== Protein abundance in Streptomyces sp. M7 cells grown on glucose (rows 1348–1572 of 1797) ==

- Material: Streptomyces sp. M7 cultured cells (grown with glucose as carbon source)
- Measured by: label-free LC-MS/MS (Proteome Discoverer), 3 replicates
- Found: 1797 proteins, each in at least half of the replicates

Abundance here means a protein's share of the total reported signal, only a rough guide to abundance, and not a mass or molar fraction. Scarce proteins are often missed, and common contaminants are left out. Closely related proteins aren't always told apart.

- TesB-like acyl-CoA thioesterase 5 (1760.12.peg.6339)  39 ppm
- Ribose 5-phosphate isomerase (EC 5.3.1.6) (1760.12.peg.6362)  39 ppm
- Exopolyphosphatase (EC 3.6.1.11) (1760.12.peg.1689)  39 ppm
- putative sugar binding secreted protein (1760.12.peg.308)  39 ppm
- 5-amino-6-(5-phosphoribosylamino)uracil reductase (EC 1.1.1.193) / 2,5-diamino-6-ribitylamino-pyrimidinone 5-phosphate deaminase, fungal (EC 3.5.4.-) (1760.12.peg.1744)  39 ppm
- Threonine dehydratase (EC 4.3.1.19) (1760.12.peg.1804)  39 ppm
- Putative glucanase glgE (EC 3.2.1.-) (1760.12.peg.5838)  39 ppm
- 6-phosphofructokinase (EC 2.7.1.11) (1760.12.peg.5249)  39 ppm
- putative DNA helicase (1760.12.peg.2107)  38 ppm
- probable regulatory protein (1760.12.peg.1874)  38 ppm
- FIG01121091: hypothetical protein (1760.12.peg.7076)  38 ppm
- Organic hydroperoxide resistance transcriptional regulator (1760.12.peg.6842)  38 ppm
- 1760.12.peg.5536  38 ppm
- acetyltransferase (1760.12.peg.3399)  38 ppm
- putative rRNA methylase (1760.12.peg.1489)  38 ppm
- Integral membrane protein (1760.12.peg.4412)  38 ppm
- HD superfamily phosphodieaseras (1760.12.peg.6275)  38 ppm
- FIG01123520: hypothetical protein (1760.12.peg.844)  38 ppm
- 5-oxoprolinase (EC 3.5.2.9) (1760.12.peg.1634)  38 ppm
- 4-Hydroxy-2-oxoglutarate aldolase (EC 4.1.3.16) / 2-dehydro-3-deoxyphosphogluconate aldolase (EC 4.1.2.14) (1760.12.peg.4478)  37 ppm
- Arginine deiminase (EC 3.5.3.6) (1760.12.peg.2963)  37 ppm
- FIG01122582: hypothetical protein (1760.12.peg.4725)  37 ppm
- Transcriptional regulator, MarR family (1760.12.peg.565)  37 ppm
- Adenosine deaminase (EC 3.5.4.4) (1760.12.peg.3947)  37 ppm
- Diaminopimelate decarboxylase (EC 4.1.1.20) (1760.12.peg.4250)  37 ppm
- Methylcrotonyl-CoA carboxylase biotin-containing subunit (EC 6.4.1.4) (1760.12.peg.326)  37 ppm
- RNA methyltransferase, TrmA family (1760.12.peg.3026)  37 ppm
- NADPH:quinone oxidoreductase (1760.12.peg.1970)  36 ppm
- hypothetical protein (1760.12.peg.2511)  36 ppm
- Fe-S protein, homolog of lactate dehydrogenase SO1521 (1760.12.peg.211)  36 ppm
- Acetyltransferase, GNAT family (1760.12.peg.1671)  36 ppm
- putative phosphoglycerate mutase family protein (1760.12.peg.294)  36 ppm
- putative oxidoreductase (putative secreted protein) (1760.12.peg.6143)  36 ppm
- Acyl-CoA synthetase (NDP forming) (1760.12.peg.3061)  36 ppm
- Beta-lactamase class C and other penicillin binding proteins (1760.12.peg.1806)  36 ppm
- Sulfate adenylyltransferase subunit 2 (EC 2.7.7.4) (1760.12.peg.2824)  36 ppm
- putative secreted sugar binding protein (1760.12.peg.6043)  35 ppm
- FIG01124048: hypothetical protein (1760.12.peg.6193)  35 ppm
- putative metallopeptidase (1760.12.peg.5464)  35 ppm
- Xanthine dehydrogenase, molybdenum binding subunit (EC 1.17.1.4) (1760.12.peg.2774)  35 ppm
- FIG01124357: hypothetical protein (1760.12.peg.344)  35 ppm
- Transcriptional regulator, TetR family (1760.12.peg.4505)  35 ppm
- putative ABC transporter integral membrane protein (1760.12.peg.4214)  35 ppm
- Maltose/maltodextrin ABC transporter, substrate binding periplasmic protein MalE (1760.12.peg.4546)  35 ppm
- probable DNA-binding protein (1760.12.peg.3241)  35 ppm
- putative mini-circle protein (1760.12.peg.5473)  35 ppm
- putative membrane protein (1760.12.peg.4655)  34 ppm
- 1,4-alpha-glucan (glycogen) branching enzyme, GH-13-type (EC 2.4.1.18) (1760.12.peg.5841)  34 ppm
- FIG01122249: hypothetical protein (1760.12.peg.2415)  34 ppm
- Cell division protein FtsK (1760.12.peg.7111)  34 ppm
- Uricase (urate oxidase) (EC 1.7.3.3) (1760.12.peg.2732)  34 ppm
- putative acetyltransferase (1760.12.peg.793)  34 ppm
- hypothetical protein (1760.12.peg.4462)  34 ppm
- beta-hexosaminidase precursor (1760.12.peg.317)  34 ppm
- putative ROK-family transcriptional regulator (1760.12.peg.6363)  34 ppm
- Endonuclease V (EC 3.1.21.7) (1760.12.peg.6145)  34 ppm
- FIG01124779: hypothetical protein (1760.12.peg.2754)  34 ppm
- FIG01127714: hypothetical protein (1760.12.peg.3792)  33 ppm
- Heat-inducible transcription repressor HrcA (1760.12.peg.3602)  33 ppm
- FIG01135609: hypothetical protein (1760.12.peg.6155)  33 ppm
- Exodeoxyribonuclease VII large subunit (EC 3.1.11.6) (1760.12.peg.640)  33 ppm
- Serine phosphatase RsbU, regulator of sigma subunit (1760.12.peg.6286)  33 ppm
- Desferrioxamine E biosynthesis protein DesC @ Siderophore synthetase small component, acetyltransferase (1760.12.peg.319)  33 ppm
- Myo-inositol 2-dehydrogenase (EC 1.1.1.18) (1760.12.peg.2179)  32 ppm
- Transcriptional regulator, MarR family (1760.12.peg.6816)  32 ppm
- Arsenate reductase (EC 1.20.4.1) (1760.12.peg.6947)  32 ppm
- putative two-component system response regulator (1760.12.peg.4178)  32 ppm
- Ubiquinone biosynthesis monooxygenase UbiB (1760.12.peg.755)  32 ppm
- putative regulatory protein (1760.12.peg.6237)  32 ppm
- Long-chain-fatty-acid--CoA ligase (EC 6.2.1.3) (1760.12.peg.4726)  32 ppm
- putative lactoylglutathione lyase (1760.12.peg.2488)  32 ppm
- GCN5-related N-acetyltransferase (1760.12.peg.3158)  32 ppm
- Segregation and condensation protein B (1760.12.peg.1250)  32 ppm
- Alpha-mannosidase (EC 3.2.1.24) (1760.12.peg.6085)  32 ppm
- FIG01127818: hypothetical protein (1760.12.peg.1871)  32 ppm
- hypothetical protein (1760.12.peg.2128)  32 ppm
- Transcriptional regulator, LacI family (1760.12.peg.3362)  32 ppm
- Acyl-CoA thioesterase II (EC 3.1.2.-) (1760.12.peg.6485)  32 ppm
- Kynureninase (EC 3.7.1.3) (1760.12.peg.2570)  32 ppm
- L-serine dehydratase (EC 4.3.1.17) (1760.12.peg.4821)  31 ppm
- lyase (1760.12.peg.4542)  31 ppm
- FIG01122576: hypothetical protein (1760.12.peg.2668)  31 ppm
- multi-component regulatory system-10 (1760.12.peg.1414)  31 ppm
- Formate dehydrogenase-O, major subunit (EC 1.2.1.2) (1760.12.peg.1318)  31 ppm
- FIG01121113: hypothetical protein (1760.12.peg.421)  31 ppm
- 3-methyl-2-oxobutanoate hydroxymethyltransferase (EC 2.1.2.11) (1760.12.peg.4527)  31 ppm
- FIG01134262: hypothetical protein (1760.12.peg.6922)  31 ppm
- Predicted aminoglycoside phosphotransferase (1760.12.peg.1344)  31 ppm
- putative methyltransferase (1760.12.peg.6494)  31 ppm
- hypothetical protein (1760.12.peg.5700)  31 ppm
- Alcohol dehydrogenase (EC 1.1.1.1) (1760.12.peg.6806)  31 ppm
- Inosine-5'-monophosphate dehydrogenase (EC 1.1.1.205) (1760.12.peg.5246)  31 ppm
- FIG01121959: hypothetical protein (1760.12.peg.1720)  31 ppm
- Predicted regulator PutR for proline utilization, GntR family (1760.12.peg.6010)  31 ppm
- Phosphotransferase enzyme family (1760.12.peg.875)  31 ppm
- integral membrane protein (1760.12.peg.2834)  31 ppm
- Transcriptional regulator, TetR family (1760.12.peg.6820)  31 ppm
- Methylglutaconyl-CoA hydratase (EC 4.2.1.18) (1760.12.peg.544)  31 ppm
- Nicotinamidase (EC 3.5.1.19) (1760.12.peg.218)  31 ppm
- Transcriptional regulator, GntR family (1760.12.peg.2590)  31 ppm
- Transcriptional regulator, TetR family (1760.12.peg.3931)  30 ppm
- hypothetical protein (1760.12.peg.5077)  30 ppm
- putative periplasmic protein kinase ArgK and related GTPases of G3E family (1760.12.peg.5904)  30 ppm
- FIG01122654: hypothetical protein (1760.12.peg.5060)  30 ppm
- FIG01121192: hypothetical protein (1760.12.peg.5932)  30 ppm
- FIG01123514: hypothetical protein (1760.12.peg.718)  30 ppm
- Desferrioxamine E biosynthesis protein DesD @ Siderophore synthetase superfamily, group C @ Siderophore synthetase component, ligase (1760.12.peg.318)  30 ppm
- flavodoxin (1760.12.peg.5528)  30 ppm
- putative membrane protein (1760.12.peg.561)  30 ppm
- FIG01121752: hypothetical protein (1760.12.peg.70)  30 ppm
- putative RNA polymerase sigma factor (1760.12.peg.4099)  30 ppm
- Phosphoenolpyruvate-dihydroxyacetone phosphotransferase (EC 2.7.1.121), subunit DhaM (1760.12.peg.6278)  30 ppm
- Phenylacetate-CoA oxygenase, PaaI subunit (1760.12.peg.6459)  29 ppm
- FIG01127507: hypothetical protein (1760.12.peg.429)  29 ppm
- Lipoprotein signal peptidase (EC 3.4.23.36) (1760.12.peg.4663)  29 ppm
- Proline dehydrogenase (EC 1.5.99.8) (Proline oxidase) (1760.12.peg.4873)  29 ppm
- NAD-reducing hydrogenase subunit HoxY (EC 1.12.1.2) (1760.12.peg.5244)  29 ppm
- Hydroxymethylglutaryl-CoA lyase (EC 4.1.3.4) (1760.12.peg.325)  29 ppm
- Transcriptional regulator, TetR family (1760.12.peg.6982)  29 ppm
- putative secreted protein (1760.12.peg.4557)  29 ppm
- Glycerophosphoryl diester phosphodiesterase (EC 3.1.4.46) (1760.12.peg.2288)  29 ppm
- Saccharopine dehydrogenase (1760.12.peg.6058)  29 ppm
- Molybdenum cofactor biosynthesis protein MoaE (1760.12.peg.764)  29 ppm
- COG1399 protein, clustered with ribosomal protein L32p (1760.12.peg.4933)  29 ppm
- tRNA (Guanine37-N1) -methyltransferase (EC 2.1.1.31) (1760.12.peg.4962)  28 ppm
- putative DNA-binding protein (1760.12.peg.120)  28 ppm
- Transcription regulator [contains diacylglycerol kinase catalytic domain] (1760.12.peg.804)  28 ppm
- Glycerol dehydrogenase (EC 1.1.1.6) (1760.12.peg.6175)  28 ppm
- Short-chain dehydrogenase/reductase SDR (1760.12.peg.5279)  28 ppm
- Arogenate dehydrogenase (EC 1.3.1.43) (1760.12.peg.1257)  28 ppm
- Nicotinate phosphoribosyltransferase (EC 2.4.2.11) (1760.12.peg.219)  28 ppm
- putative regulatory protein (1760.12.peg.4950)  28 ppm
- Dihydroxyacetone kinase family protein (1760.12.peg.4926)  28 ppm
- hypothetical protein (1760.12.peg.2753)  27 ppm
- putative membrane protei (1760.12.peg.2596)  27 ppm
- integral membrane protein (1760.12.peg.6496)  27 ppm
- conserved hypothetical protein (1760.12.peg.5491)  27 ppm
- Dihydroorotate dehydrogenase (EC 1.3.3.1) (1760.12.peg.1559)  27 ppm
- Guanine deaminase (EC 3.5.4.3) (1760.12.peg.2731)  27 ppm
- Transcriptional regulator, TetR family (1760.12.peg.2862)  27 ppm
- FIG01127063: hypothetical protein (1760.12.peg.1313)  27 ppm
- NADH-ubiquinone oxidoreductase chain B (EC 1.6.5.3) (1760.12.peg.3974)  27 ppm
- putative aminotransferase (1760.12.peg.3459)  27 ppm
- Ribosomal-protein-S5p-alanine acetyltransferase (1760.12.peg.5947)  27 ppm
- Molybdenum cofactor biosynthesis protein MoaB (1760.12.peg.4123)  27 ppm
- N-acetylase (GPI biosynthesis) (1760.12.peg.1908)  27 ppm
- Aldo-keto reductase (1760.12.peg.5143)  27 ppm
- Ubiquinone/menaquinone biosynthesis methyltransferase UbiE (EC 2.1.1.-) (1760.12.peg.4016)  26 ppm
- Siroheme synthase / Precorrin-2 oxidase (EC 1.3.1.76) / Sirohydrochlorin ferrochelatase (EC 4.99.1.4) / Uroporphyrinogen-III methyltransferase (EC 2.1.1.107) (1760.12.peg.1488)  26 ppm
- hypothetical protein (1760.12.peg.4490)  26 ppm
- Arginine pathway regulatory protein ArgR, repressor of arg regulon (1760.12.peg.1465)  26 ppm
- Cobalt-precorrin-2 C20-methyltransferase (EC 2.1.1.130) (1760.12.peg.1156)  26 ppm
- putative ABC transporter ATP-binding protein (1760.12.peg.3188)  26 ppm
- hypothetical protein (1760.12.peg.490)  26 ppm
- 1-pyrroline-4-hydroxy-2-carboxylate deaminase (EC 3.5.4.22) (1760.12.peg.6097)  26 ppm
- Pyruvate dehydrogenase E2 component (1760.12.peg.2428)  26 ppm
- Ferredoxin (1760.12.peg.5241)  26 ppm
- putative DNA polymerase III epsilon subunit (1760.12.peg.2843)  26 ppm
- hypothetical protein SCL24.07 (1760.12.peg.1469)  26 ppm
- Aerobic glycerol-3-phosphate dehydrogenase (EC 1.1.5.3) (1760.12.peg.1377)  26 ppm
- putative two-component system response regulator (1760.12.peg.7081)  26 ppm
- hypothetical protein (1760.12.peg.6636)  26 ppm
- FIG01120896: hypothetical protein (1760.12.peg.3888)  26 ppm
- putative DeoR-family transcriptional regulator (1760.12.peg.3404)  25 ppm
- LSU ribosomal protein L6p (L9e) (1760.12.peg.3909)  25 ppm
- Dolichol-phosphate mannosyltransferase (EC 2.4.1.83) in lipid-linked oligosaccharide synthesis cluster (1760.12.peg.1610)  25 ppm
- DNA-3-methyladenine glycosylase (EC 3.2.2.20) (1760.12.peg.701)  25 ppm
- hypothetical protein (1760.12.peg.6672)  25 ppm
- FIG01129147: hypothetical protein (1760.12.peg.3738)  25 ppm
- putative secreted protein (1760.12.peg.1829)  25 ppm
- putative transferase (1760.12.peg.2854)  25 ppm
- putative ECF-sigma factor (1760.12.peg.94)  25 ppm
- Sialidases bacterial nutrition and cellular interactions (1760.12.peg.6447)  25 ppm
- putative transport associated protein (1760.12.peg.5942)  25 ppm
- putative M protein (1760.12.peg.974)  25 ppm
- FIG01123850: hypothetical protein (1760.12.peg.549)  25 ppm
- Nucleoside 5-triphosphatase RdgB (dHAPTP, dITP, XTP-specific) (EC 3.6.1.15) (1760.12.peg.233)  25 ppm
- Phytoene dehydrogenase and related proteins (1760.12.peg.5911)  25 ppm
- FIG01125883: hypothetical protein (1760.12.peg.6539)  25 ppm
- Aspartyl/ Glutamyl-tRNA amidotransferase subunit C (EC 6.3.5.6/7) (1760.12.peg.4848)  25 ppm
- putative serine protease (1760.12.peg.4581)  25 ppm
- putative esterase (1760.12.peg.5447)  24 ppm
- Long-chain-fatty-acid--CoA ligase (EC 6.2.1.3) (1760.12.peg.6251)  24 ppm
- putative membrane protein (1760.12.peg.3670)  24 ppm
- Diaminopimelate epimerase (EC 5.1.1.7) (1760.12.peg.7071)  24 ppm
- Lipoate-protein ligase A (1760.12.peg.6712)  24 ppm
- Protein Implicated in DNA repair function with RecA and MutS (1760.12.peg.7107)  24 ppm
- Methylcrotonyl-CoA carboxylase carboxyl transferase subunit (EC 6.4.1.4) (1760.12.peg.327)  24 ppm
- putative acetyltransferase (1760.12.peg.692)  24 ppm
- Butyryl-CoA dehydrogenase (EC 1.3.99.2) (1760.12.peg.1605)  24 ppm
- ROK family transcriptional regulator (1760.12.peg.1900)  24 ppm
- putative aminotransferase (1760.12.peg.2591)  23 ppm
- serine/threonine protein kinase (1760.12.peg.3845)  23 ppm
- CONSERVED MEMBRANE PROTEIN (1760.12.peg.4166)  23 ppm
- putative DNA-binding protein (1760.12.peg.3252)  23 ppm
- hypothetical protein (1760.12.peg.874)  23 ppm
- Methylglutaconyl-CoA hydratase (EC 4.2.1.18) (1760.12.peg.3200)  23 ppm
- conserved hypothetical protein SCD84.04c (1760.12.peg.3384)  23 ppm
- 3-dehydroquinate dehydratase II (EC 4.2.1.10) (1760.12.peg.1032)  23 ppm
- putative cobalamin synthesis protein (1760.12.peg.3069)  23 ppm
- Glutamine synthetase type II, eukaryotic (EC 6.3.1.2) (1760.12.peg.4561)  23 ppm
- possible oxidoreductase (1760.12.peg.177)  23 ppm
- putative CbxX/CfqX family protein (1760.12.peg.1597)  23 ppm
- Epoxide hydrolase (EC 3.3.2.9) (1760.12.peg.2647)  23 ppm
- RND multidrug efflux transporter (1760.12.peg.4607)  23 ppm
- Glucosamine--fructose-6-phosphate aminotransferase [isomerizing] (EC 2.6.1.16) (1760.12.peg.3880)  23 ppm
- GCN5-related N-acetyltransferase (1760.12.peg.3541)  22 ppm
- Molybdenum cofactor biosynthesis protein MoaC (1760.12.peg.4122)  22 ppm
- putative acetyltransferase (1760.12.peg.1497)  22 ppm
- N-acetylmannosamine kinase (EC 2.7.1.60) (1760.12.peg.2934)  22 ppm
- 1760.12.peg.1803  22 ppm
- ABC transporter ATP-binding protein (1760.12.peg.2312)  22 ppm
- Precorrin-6A synthase (EC 2.1.1.152) (1760.12.peg.2211)  22 ppm
- Chorismate mutase II (EC 5.4.99.5) (1760.12.peg.1256)  22 ppm
- Molybdenum cofactor biosynthesis protein MoaA (1760.12.peg.1191)  22 ppm
- FIG01133622: hypothetical protein (1760.12.peg.3821)  22 ppm
- DNA-binding response regulator, LuxR family (1760.12.peg.3851)  22 ppm
- Quinolinate phosphoribosyltransferase [decarboxylating] (EC 2.4.2.19) (1760.12.peg.1666)  22 ppm
- Branched-chain amino acid transport system permease protein LivM (TC 3.A.1.4.1) (1760.12.peg.3416)  22 ppm
- Molybdopterin-guanine dinucleotide biosynthesis protein MobA (1760.12.peg.2429)  22 ppm
- PAS/PAC sensor signal transduction histidine kinase (1760.12.peg.1443)  22 ppm
- SC4G6.31c, unknown, len: 403aa (1760.12.peg.4649)  22 ppm
- 1760.12.peg.3334  21 ppm
- putative two-component system response regulator (1760.12.peg.3608)  21 ppm
- Alpha-glucosidase (EC 3.2.1.20) (1760.12.peg.2483)  21 ppm